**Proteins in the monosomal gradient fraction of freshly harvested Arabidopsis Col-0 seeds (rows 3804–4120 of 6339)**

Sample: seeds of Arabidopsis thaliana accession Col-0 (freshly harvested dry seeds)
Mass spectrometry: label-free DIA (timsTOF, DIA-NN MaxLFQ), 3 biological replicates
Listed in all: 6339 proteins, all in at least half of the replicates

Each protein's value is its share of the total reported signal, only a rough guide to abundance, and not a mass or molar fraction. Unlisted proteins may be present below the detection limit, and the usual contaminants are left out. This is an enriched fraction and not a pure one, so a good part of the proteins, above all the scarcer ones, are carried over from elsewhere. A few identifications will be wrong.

Gene	Protein name	Abundance (ppm)	Detected in	Annotated in
At4g33760	Aspartate--tRNA ligase, chloroplastic/mitochondrial	9.6	3/3	plastid and chloroplast
ABC1K3	Protein ACTIVITY OF BC1 COMPLEX KINASE 3, chloroplastic	9.6	3/3	plastid and chloroplast
G6PD2	Glucose-6-phosphate 1-dehydrogenase 2, chloroplastic	9.5	3/3	plastid and chloroplast
DTX12	Protein DETOXIFICATION 12	9.5	3/3	membrane
SYD	Chromatin structure-remodeling complex protein SYD	9.5	3/3	cytoplasm and nucleus
ARL8A	ADP-ribosylation factor-like protein 8a	9.5	3/3	late endosome membrane and lysosome
SGPP	Haloacid dehalogenase-like hydrolase domain-containing protein Sgpp	9.5	3/3	
CRD1	Magnesium-protoporphyrin IX monomethyl ester [oxidative] cyclase, chloroplastic	9.5	3/3	plastid and chloroplast
DAP2	aspartyl aminopeptidase	9.5	3/3	
At3g19120	AT3g19120/MVI11_3	9.5	3/3	
At1g35220	FAM91 carboxy-terminus protein	9.5	3/3	
LIP5	Protein HOMOLOG OF MAMMALIAN LYST-INTERACTING PROTEIN 5	9.5	3/3	cytoplasm and endosome membrane
RGTB1	Geranylgeranyl transferase type-2 subunit beta 1	9.5	3/3	
RAE1	Protein RAE1	9.5	3/3	nucleus and nuclear pore complex
At4g21110	AT4g21110/F7J7_50	9.5	3/3	
RANGAP2	RAN GTPase-activating protein 2	9.5	3/3	cytoplasm and nucleus
At2g44760	Dihydroorotate dehydrogenase (DUF3598)	9.5	3/3	
At4g31140	Glucan endo-1,3-beta-glucosidase 5	9.5	3/3	cell membrane
At2g19790	AP-4 complex subunit sigma	9.5	3/3	Golgi and membrane
PAH2	Phosphatidate phosphatase PAH2	9.5	3/3	cytoplasm and cytosol
ML5	Protein MEI2-like 5	9.4	3/3	
GAUT9	Probable galacturonosyltransferase 9	9.4	3/3	Golgi
PVA22	Vesicle-associated protein 2-2	9.4	3/3	endoplasmic reticulum
At1g23180	ARM repeat superfamily protein	9.4	3/3	
NRPB9A	DNA-directed RNA polymerases II, IV and V subunit 9A	9.4	3/3	nucleus and nucleolus
At1g43860	At1g43860	9.4	3/3	
GGP3	Gamma-glutamyl peptidase 3	9.4	3/3	cytoplasm and cytosol
CWINV2	Beta-fructofuranosidase, insoluble isoenzyme CWINV2	9.4	2/3	secreted and extracellular space
At3g02880	Probable inactive receptor kinase At3g02880	9.4	3/3	membrane
F3C22_60	At3g52660	9.4	3/3	
MJC20.7	Metal-dependent protein hydrolase	9.4	3/3	
At3g07660	Flocculation protein (DUF1296)	9.4	3/3	
SAMC1	S-adenosylmethionine carrier 1, chloroplastic/mitochondrial	9.4	3/3	mitochondrion and plastid
MSI2	WD-40 repeat-containing protein MSI2	9.4	3/3	nucleus
IQD28	Protein IQ-DOMAIN 28	9.4	3/3	nucleus and cytoplasm
At1g44770	At1g44770	9.4	3/3	
CENH3	Histone H3-like centromeric protein CENH3	9.4	2/3	chromosome and centromere
UGE1	Bifunctional UDP-glucose 4-epimerase and UDP-xylose 4-epimerase 1	9.4	3/3	cytoplasm
SDR5	Short-chain dehydrogenase reductase 5	9.4	3/3	
At5g28040	Probable transcription factor At5g28040	9.4	3/3	
CPFTSY	Cell division protein FtsY homolog, chloroplastic	9.4	3/3	plastid and chloroplast
PUF2	Paramyosin	9.4	3/3	
UGT71B7	UDP-glycosyltransferase 71B7	9.3	3/3	
PDS	15-cis-phytoene desaturase, chloroplastic/chromoplastic	9.3	3/3	plastid and chloroplast
At3g12880	Plant invertase/pectin methylesterase inhibitor superfamily protein	9.3	3/3	
AHASS1	Acetolactate synthase small subunit 1, chloroplastic	9.3	3/3	plastid and chloroplast
At1g33810	Zinc finger/BTB domain protein	9.3	3/3	
UNE2	At1g78130	9.3	3/3	
DCAF1	DDB1- and CUL4-associated factor homolog 1	9.3	3/3	nucleus
MDF20.11	RNA-binding (RRM/RBD/RNP motifs) family protein	9.3	3/3	
At1g23070	Protein LAZ1 homolog 2	9.3	3/3	membrane
At2g35440	Catalytic/ hydrolase	9.3	3/3	
At5g07910	Leucine-rich repeat (LRR) family protein	9.3	3/3	
VPS54	Vacuolar protein sorting-associated protein 54, chloroplastic	9.3	3/3	Golgi and plastid
At5g14550	At5g14550	9.3	2/3	
DJ1E	DJ-1 protein homolog E	9.3	3/3	
AAK6	Adenylate kinase isoenzyme 6 homolog	9.3	3/3	cytoplasm and nucleus
At5g10830	At5g10830	9.3	3/3	
MOP9.8	Dipeptidyl peptidase IV-like protein	9.3	3/3	
DDL	FHA domain-containing protein DDL	9.3	3/3	nucleus
DCP5	Protein decapping 5	9.3	3/3	cytoplasm and p-body
EIN2	Ethylene-insensitive protein 2	9.3	3/3	endoplasmic reticulum and nucleus
At5g15680	ARM repeat superfamily protein	9.3	3/3	
APUM24	Pumilio homolog 24	9.3	3/3	nucleus and nucleolus
At1g14300	Protein HGH1 homolog	9.2	3/3	
PAWH2	Tryptophan RNA-binding attenuator protein-like protein	9.2	3/3	
At1g79720	At1g79720	9.2	3/3	
TRA1B	Phosphotransferases/inositol or phosphatidylinositol kinase	9.2	3/3	
At3g27330	Zinc finger (C3HC4-type RING finger) family protein	9.2	3/3	
WRKY32	Probable WRKY transcription factor 32	9.2	3/3	nucleus
At1g64385	At1g64385	9.2	3/3	
At5g27410	Branched-chain-amino-acid aminotransferase-like protein 2	9.2	3/3	
FK	Delta(14)-sterol reductase	9.2	3/3	membrane
F24K9.9	At3g11420	9.2	3/3	
DGAT2	Diacylglycerol O-acyltransferase 2	9.2	3/3	endoplasmic reticulum and lipid droplet
EIF3B-2	Eukaryotic translation initiation factor 3 subunit B	9.2	3/3	
DL3935W	Uveal autoantigen with coiled-coil/ankyrin	9.2	3/3	
MEMB12	Membrin-12	9.2	3/3	Golgi
AGLU1	Maltase	9.1	3/3	
At5g23575	AT5g08500/MAH20_6	9.1	3/3	
ERF113	Ethylene-responsive transcription factor ERF113	9.1	3/3	nucleus
TIM50	Mitochondrial import inner membrane translocase subunit TIM50	9.1	3/3	mitochondrion
At1g04340	At1g04340/F19P19_23	9.1	3/3	
ASIL2	Trihelix transcription factor ASIL2	9.1	3/3	nucleus
GUX3	Putative UDP-glucuronate:xylan alpha-glucuronosyltransferase 3	9.1	3/3	Golgi
T32M21_20	At5g04420	9.1	3/3	
ABCC4	ABC transporter C family member 4	9.1	3/3	cell membrane and vacuole
NCA1	Protein NCA1	9.1	3/3	cytoplasm and nucleus
CSD1	Superoxide dismutase [Cu-Zn] 1	9.1	3/3	cytoplasm and cytosol
PPA5/PPA1	Soluble inorganic pyrophosphatase 5	9.1	3/3	cytoplasm
At3g24180	Non-lysosomal glucosylceramidase	9.1	3/3	
At3g28270	UPF0496 protein At3g28270	9.1	2/3	membrane
CYP96A12	AT4g39510/F23K16_140	9.1	3/3	
PP2AB2	Serine/threonine protein phosphatase 2A 55 kDa regulatory subunit B beta isoform	9	3/3	
At2g16710	Iron-sulfur assembly protein IscA-like 1, mitochondrial	9	3/3	mitochondrion
At1g67360	REF/SRPP-like protein At1g67360	9	3/3	
PSD3	Phosphatidylserine decarboxylase proenzyme 3	9	3/3	endoplasmic reticulum
IDH6	Isocitrate dehydrogenase [NAD] catalytic subunit 6, mitochondrial	9	3/3	mitochondrion
At2g37400	At2g37400	9	3/3	
AP22.27	PQ-loop repeat family protein / transmembrane family protein	9	3/3	
DL4250W	At4g16450	9	3/3	
PHOT1	Phototropin-1	9	3/3	cell membrane and cytoplasm
MWF20.9	AT5g43400/MWF20_9	9	3/3	
AAE18	Probable acyl-activating enzyme 18, peroxisomal	9	3/3	peroxisome
LETM1	Mitochondrial proton/calcium exchanger protein	9	3/3	
At3g13210	Crooked neck protein, putative / cell cycle protein	9	3/3	
BFRUCT4	Acid beta-fructofuranosidase 4, vacuolar	9	3/3	vacuole and endoplasmic reticulum
TIM9	Mitochondrial import inner membrane translocase subunit TIM9	9	2/3	mitochondrion
NRP1	NAP1-related protein 1	9	3/3	cytoplasm and nucleus
At3g55605	At3g55605	9	3/3	
At1g60070	AP-1 complex subunit gamma-2	9	3/3	Golgi and cytoplasmic vesicle
MZN1.11	2-oxoglutarate (2OG) and Fe(II)-dependent oxygenase superfamily protein	9	3/3	
CCaP2	Cytosolic calcium-binding protein 2	9	3/3	cytoplasm and cytosol
PSB28	Photosystem II reaction center PSB28 protein, chloroplastic	9	3/3	plastid and chloroplast
TPR2	Topless-related protein 2	9	3/3	nucleus
At3g19950	E3 ubiquitin-protein ligase RING1-like	9	3/3	
OFUT27	O-fucosyltransferase 27	9	3/3	membrane
At2g46890	3-oxo-5-alpha-steroid 4-dehydrogenase (DUF1295)	9	3/3	
CDKA-1	Cyclin-dependent kinase A-1	9	3/3	cytoplasm and nucleus
PPR336	Small ribosomal subunit protein mS86 (rPPR1)	8.9	3/3	mitochondrion
MDN1	Midasin	8.9	2/3	nucleus and nucleolus
ECAP	Uncharacterized protein F9D24.20	8.9	3/3	
PK3	non-specific serine/threonine protein kinase	8.9	3/3	
VPS33	Vacuolar protein-sorting-associated protein 33 homolog	8.9	3/3	vacuole and prevacuolar compartment membrane
3BETAHSD/D1	3beta-hydroxysteroid-dehydrogenase/decarboxylase isoform 1	8.9	3/3	endoplasmic reticulum
PAT23	Probable protein S-acyltransferase 23	8.9	2/3	Golgi
UMK3	UMP-CMP kinase 3	8.9	3/3	cytoplasm and nucleus
At3g23600	AT3g23600/MDB19_9	8.9	3/3	
MDH9.17	BRISC and BRCA1-A complex member 2	8.9	3/3	
At1g55280	Lipase/lipooxygenase, PLAT/LH2 family protein	8.9	2/3	
At3g05520	F-actin-capping protein subunit alpha	8.9	3/3	
RECA	DNA repair protein recA homolog 1, chloroplastic	8.9	3/3	plastid and chloroplast
SKI2	DExH-box ATP-dependent RNA helicase DExH11	8.9	3/3	cytoplasm
At1g80530	Major facilitator superfamily protein	8.9	3/3	
atpF	ATP synthase subunit b, chloroplastic	8.9	3/3	plastid and chloroplast
EMB1187	Probable ethanolamine kinase	8.9	3/3	
At1g73020	Anoctamin-like protein At1g73020	8.9	3/3	membrane
U2AF35A	Splicing factor U2af small subunit A	8.9	3/3	nucleus
MOP10.6	Outer membrane OMP85 family protein	8.9	3/3	
MZA15.26	At5g46840	8.8	3/3	
RRP5	rRNA biogenesis protein RRP5	8.8	3/3	nucleus and nucleolus
SVB	At1g56580/F25P12_18	8.8	3/3	
URGT1	UDP-rhamnose/UDP-galactose transporter 1	8.8	3/3	Golgi
FTSH11	ATP-dependent zinc metalloprotease FTSH 11, chloroplastic/mitochondrial	8.8	3/3	mitochondrion and plastid
ELF9	At5g16260	8.8	3/3	
At4g39860	Hematological/neurological-like protein	8.8	3/3	
CSI1	Protein CELLULOSE SYNTHASE INTERACTIVE 1	8.8	3/3	cell membrane and Golgi
OFUT5	O-fucosyltransferase 5	8.8	3/3	membrane
WDR26	WD repeat-containing protein 26 homolog	8.8	3/3	cytoplasm
At5g10740/WIN2	Probable protein phosphatase 2C 69	8.8	3/3	
At3g01590	glucose-6-phosphate 1-epimerase	8.8	3/3	
RAD23C	Ubiquitin receptor RAD23c	8.8	3/3	nucleus and cytoplasm
CGL20B	Uncharacterized protein At3g24506	8.8	3/3	
CLPD	Chaperone protein ClpD, chloroplastic	8.8	3/3	plastid and chloroplast
THO1	THO complex subunit 1	8.8	3/3	nucleus
SRK2D/SRK2I	Serine/threonine-protein kinase SRK2D	8.8	2/3	
SBT6.1	Subtilisin-like protease SBT6.1	8.8	3/3	Golgi
At5g22020	At5g22020	8.8	3/3	
At5g27430	Signal peptidase complex subunit 3B	8.7	3/3	endoplasmic reticulum
At4g21660	Proline-rich spliceosome-associated (PSP) family protein	8.7	3/3	
MTERF30	At1g61980	8.7	3/3	
ACA7/ACA2	Putative calcium-transporting ATPase 7, plasma membrane-type	8.7	3/3	membrane
ARP9	Actin-related protein 9	8.7	2/3	
APK3	Adenylyl-sulfate kinase 3	8.7	3/3	cytoplasm and cytosol
PLA1	Phospholipase A I	8.7	3/3	plastid and chloroplast
RH8	DEAD-box ATP-dependent RNA helicase 8	8.7	3/3	cytoplasm and p-body
EMB140	EMBRYO DEFECTIVE 140	8.7	3/3	
CYP71B34	Cytochrome P450 71B34	8.7	3/3	membrane
FKFBP	6-phosphofructo-2-kinase/fructose-2,6-bisphosphatase	8.7	3/3	membrane and cytoplasm
IRX10L	Probable beta-1,4-xylosyltransferase IRX10L	8.7	3/3	Golgi
MOR1	Protein MOR1	8.7	3/3	cytoplasm and cytoskeleton
FLN2	Fructokinase-like 2, chloroplastic	8.7	3/3	plastid and chloroplast
ALA8	Probable phospholipid-transporting ATPase 8	8.7	3/3	membrane
RH28	DEAD-box ATP-dependent RNA helicase 28	8.7	3/3	
At5g66590	CAP (Cysteine-rich secretory proteins, Antigen 5, and Pathogenesis-related 1 protein) superfamily protein	8.7	3/3	
CSLG3	Cellulose synthase-like protein G3	8.7	3/3	Golgi
At4g33640	Costars family protein At4g33640	8.7	3/3	
At5g12110	Elongation factor 1-beta 1	8.7	3/3	cell membrane
CHS	Chalcone synthase	8.6	3/3	
At1g29320	Transducin/WD40 repeat-like superfamily protein	8.6	3/3	
At5g10050	At5g10050	8.6	3/3	
MQD22.16	MraZ	8.6	3/3	
CHI3	Probable chalcone--flavanone isomerase 3	8.6	3/3	
GAMMACA1	Gamma carbonic anhydrase 1, mitochondrial	8.6	3/3	mitochondrion
HS1	Stress-response A/B barrel domain-containing protein HS1	8.6	3/3	
PEX4	Protein PEROXIN-4	8.6	3/3	peroxisome
NOT11	CCR4-NOT transcription complex subunit 11	8.6	3/3	
GGP1	Gamma-glutamyl peptidase 1	8.6	3/3	cytoplasm and cytosol
SECA1	Protein translocase subunit SECA1, chloroplastic	8.6	3/3	plastid and chloroplast
MAP1A	Methionine aminopeptidase 1A	8.6	3/3	cytoplasm
At3g28760	3-dehydroquinate synthase	8.6	3/3	
At1g72340	Translation initiation factor eIF2B subunit alpha	8.6	3/3	
PTAC14	Protein PLASTID TRANSCRIPTIONALLY ACTIVE 14	8.6	3/3	plastid and chloroplast
KIWI	RNA polymerase II transcriptional coactivator KIWI	8.6	3/3	nucleus
At5g48960	HAD-superfamily hydrolase, subfamily IG, 5'-nucleotidase	8.6	3/3	
At2g38000	Chaperone protein dnaJ-like protein	8.6	3/3	
MHM17.12	At5g57000	8.6	3/3	
T31B5_130	Uncharacterized protein At5g13310	8.6	3/3	
At3g04490	Exportin-4	8.6	3/3	
At3g17900	AT3g17900/MEB5_12	8.6	3/3	
MRN17.8	Eukaryotic aspartyl protease family protein	8.6	3/3	
MBL20.10	LETM1-like protein	8.5	3/3	
At2g47250/At3g62310	Probable pre-mRNA-splicing factor ATP-dependent RNA helicase DEAH3	8.5	3/3	
PPCS1	Phosphopantothenate--cysteine ligase 1	8.5	3/3	
ADT2	Arogenate dehydratase/prephenate dehydratase 2, chloroplastic	8.5	3/3	plastid and chloroplast
SMG7	Nonsense-mediated mRNA decay factor SMG7	8.5	3/3	cytoplasm and p-body
AT1G08040.1	Putative storage protein	8.5	3/3	
F19C24.19	At1g51580	8.5	3/3	
NTL9	Protein NTM1-like 9	8.5	3/3	cell membrane and endoplasmic reticulum
TBL24	Protein trichome birefringence-like 24	8.5	3/3	membrane
At2g26210	Ankyrin repeat family protein	8.5	3/3	
CYP81D4	At4g37330	8.5	3/3	
MZN1.9	AT5g58640/mzn1_90	8.5	3/3	
DL3040W	protein-histidine N-methyltransferase	8.5	3/3	
At1g13930	Nodulin-related protein 2	8.5	3/3	
At5g37710	Alpha/beta-Hydrolases superfamily protein	8.5	3/3	
VHA-G1	V-type proton ATPase subunit G1	8.4	3/3	cell membrane and vacuole
ALY4	THO complex subunit 4D	8.4	3/3	nucleus and nucleoplasm
RGLG2	E3 ubiquitin-protein ligase RGLG2	8.4	3/3	cell membrane and nucleus
T9C5.90	Uncharacterized protein T9C5.90	8.4	2/3	
RABA5B	Ras-related protein RABA5b	8.4	3/3	cell membrane
SQD1	UDP-sulfoquinovose synthase, chloroplastic	8.4	3/3	plastid and chloroplast
MLP28	MLP-like protein 28	8.4	3/3	
PSBQ2	Oxygen-evolving enhancer protein 3-2, chloroplastic	8.4	3/3	plastid and chloroplast
ERDJ3A	DnaJ protein ERDJ3A	8.4	3/3	endoplasmic reticulum
4CL2	4-coumarate--CoA ligase 2	8.4	3/3	
PPOX1	Protoporphyrinogen oxidase 1, chloroplastic	8.4	3/3	plastid and chloroplast
NAP1;3	Nucleosome assembly protein 1;3	8.4	3/3	nucleus and cytoplasm
At2g25320	TRAF-like family protein	8.4	2/3	
GRXS12	Monothiol glutaredoxin-S12, chloroplastic	8.4	3/3	plastid and chloroplast
ORP3C	Oxysterol-binding protein-related protein 3C	8.4	3/3	
FAD2	Delta(12)-fatty-acid desaturase	8.4	2/3	endoplasmic reticulum and microsome membrane
ARID4	AT-rich interactive domain-containing protein 4	8.4	2/3	nucleus
At4g33500	Probable protein phosphatase 2C 62	8.4	3/3	
SPT16	FACT complex subunit SPT16	8.4	3/3	nucleus and chromosome
CLPS3	Protein CLP1 homolog	8.4	3/3	nucleus
MON1	Vacuolar fusion protein MON1 homolog	8.4	3/3	endosome and prevacuolar compartment
At1g28350	Tyrosine--tRNA ligase 2, cytoplasmic	8.4	3/3	cytoplasm and cytosol
ABC1K1	Protein ACTIVITY OF BC1 COMPLEX KINASE 1, chloroplastic	8.4	3/3	plastid and chloroplast
At5g44410	Berberine bridge enzyme-like 27	8.4	3/3	secreted and cell wall
MJC20.26	Prostaglandin E synthase 2	8.4	3/3	
T32M21_200	AT5g04600/T32M21_200	8.4	3/3	
At5g36290	GDT1-like protein 3	8.4	3/3	membrane
YCF37	At2g23670/F26B6.32	8.4	2/3	
At5g50840	Alpha-taxilin-like protein	8.4	3/3	
At4g21700	RING-type E3 ubiquitin transferase	8.4	3/3	
DER2.1	Derlin-2.1	8.3	3/3	endoplasmic reticulum
At5g47090	AT5g47090/K14A3_4	8.3	3/3	
MAG2	RINT1-like protein MAG2	8.3	3/3	endoplasmic reticulum
SOQ1	Protein SUPPRESSOR OF QUENCHING 1, chloroplastic	8.3	3/3	plastid and chloroplast
NADP-ME2	NADP-dependent malic enzyme 2	8.3	3/3	cytoplasm
PYD2	Dihydropyrimidinase	8.3	3/3	endoplasmic reticulum
At3g10130	Heme-binding-like protein At3g10130, chloroplastic	8.3	3/3	plastid and chloroplast
GFA2	Chaperone protein dnaJ GFA2, mitochondrial	8.3	3/3	mitochondrion
MOCS3	Adenylyltransferase and sulfurtransferase MOCS3	8.3	3/3	cytoplasm
ACR6	ACT domain-containing protein ACR6	8.3	2/3	
CRY2	Cryptochrome-2	8.3	3/3	nucleus and pml body
At1g62730	At1g62730	8.3	3/3	
FOX1/FOX3	Berberine bridge enzyme-like 3	8.3	2/3	endoplasmic reticulum and cell membrane
BRIX1-2	Ribosome biogenesis protein BRX1 homolog 2	8.3	3/3	nucleus and nucleolus
GAUT13/GAUT14	Probable galacturonosyltransferase 13	8.3	2/3	Golgi
GSTU13	Glutathione S-transferase U13	8.3	3/3	cytoplasm and cytosol
PUX7	Plant UBX domain-containing protein 7	8.3	3/3	nucleus
NCER2	Neutral ceramidase 2	8.3	3/3	secreted and endoplasmic reticulum
At5g15980	Small ribosomal subunit protein mS81 (rPPR8)	8.3	3/3	mitochondrion
ERD10	Dehydrin ERD10	8.2	3/3	
ATSEC20	At3g24315	8.2	3/3	
RBP1	RNA-binding protein 1	8.2	2/3	
At3g12130	Zinc finger CCCH domain-containing protein 36	8.2	3/3	
At4g20820	Berberine bridge enzyme-like 18	8.2	3/3	secreted and cell wall
PGDH3	D-3-phosphoglycerate dehydrogenase 3, chloroplastic	8.2	3/3	plastid and chloroplast
GLO4	Peroxisomal (S)-2-hydroxyacid oxidase GLO4	8.2	3/3	peroxisome
AN	C-terminal binding protein AN	8.2	3/3	cytoplasm and Golgi
TFCD	Tubulin-folding cofactor D	8.2	3/3	
P4H12	Probable prolyl 4-hydroxylase 12	8.2	3/3	endoplasmic reticulum
At1g77060	Carboxyvinyl-carboxyphosphonate phosphorylmutase, chloroplastic	8.2	3/3	plastid and chloroplast
NLP2	Deaminated glutathione amidase, chloroplastic/cytosolic	8.2	3/3	plastid and chloroplast
At3g13160	Small ribosomal subunit protein mS79 (rPPR3b)	8.2	3/3	mitochondrion
MCO15.16	At5g55210	8.2	3/3	
SAD2	Importin beta-like SAD2	8.2	3/3	cytoplasm and nucleus
RGLG4	E3 ubiquitin-protein ligase RGLG4	8.2	3/3	cytoplasm and nucleus
NPC1	Non-specific phospholipase C1	8.2	3/3	secreted
WRKY1	WRKY transcription factor 1	8.2	3/3	nucleus
GPX5	Probable glutathione peroxidase 5	8.2	3/3	cell membrane
At1g15480	Pentatricopeptide repeat-containing protein At1g15480, mitochondrial	8.2	3/3	mitochondrion
VPS25	Vacuolar protein sorting-associated protein 25	8.2	3/3	endosome
BRM	ATP-dependent helicase BRM	8.2	3/3	nucleus
At1g14710	Hydroxyproline-rich glycoprotein family protein	8.2	3/3	
At1g19690	At1g19690	8.2	2/3	
JAL4	Jacalin-related lectin 4	8.2	3/3	
GLCAK1	Glucuronokinase 1	8.2	3/3	
SIP2-1	Probable aquaporin SIP2-1	8.2	3/3	endoplasmic reticulum
NOT3	Transcription regulator NOT2/NOT3/NOT5 family protein	8.2	3/3	
At5g03510	C2H2-type zinc finger family protein	8.2	3/3	
ALIS1/ALIS3	ALA-interacting subunit 1	8.2	3/3	Golgi and prevacuolar compartment membrane
At1g03440	Leucine-rich repeat (LRR) family protein	8.2	3/3	
RPS15AE	Small ribosomal subunit protein uS8my	8.2	3/3	mitochondrion
ASA2	Anthranilate synthase alpha subunit 2, chloroplastic	8.2	3/3	plastid and chloroplast
TFIIS	Transcription elongation factor TFIIS	8.2	3/3	nucleus
At5g66150	Probable alpha-mannosidase At5g66150	8.1	3/3	vacuole
At5g08460	GDSL esterase/lipase At5g08460	8.1	3/3	secreted
At4g27530	At4g27530	8.1	3/3	
BAGP1	BAG-associated GRAM protein 1	8.1	3/3	membrane
MCO15.9	Large ribosomal subunit protein uL30m	8.1	3/3	
At2g25310	ER membrane protein complex subunit-like protein (DUF2012)	8.1	3/3	
SSB2	Nucleic acid-binding, OB-fold-like protein	8.1	3/3	
VPS35B	Vacuolar protein sorting-associated protein 35B	8.1	3/3	cytoplasm and endosome membrane
NET3A	Protein NETWORKED 3A	8.1	3/3	cytoplasm and cytoskeleton
AAAS	Aladin	8.1	3/3	nucleus and nuclear pore complex
NRPA1	DNA-directed RNA polymerase I subunit 1	8.1	3/3	nucleus
At4g30010	AT4g30010/F6G3_40	8.1	3/3	
CHLG	Chlorophyll synthase, chloroplastic	8.1	3/3	plastid and chloroplast
FTSH4	ATP-dependent zinc metalloprotease FTSH 4, mitochondrial	8.1	3/3	mitochondrion
At1g09390	GDSL esterase/lipase At1g09390	8.1	3/3	secreted
CLPB4	Chaperone protein ClpB4, mitochondrial	8	3/3	mitochondrion
OTU2	OVARIAN TUMOR DOMAIN-containing deubiquitinating enzyme 2	8	3/3	
TBL35	Protein trichome birefringence-like 35	8	3/3	membrane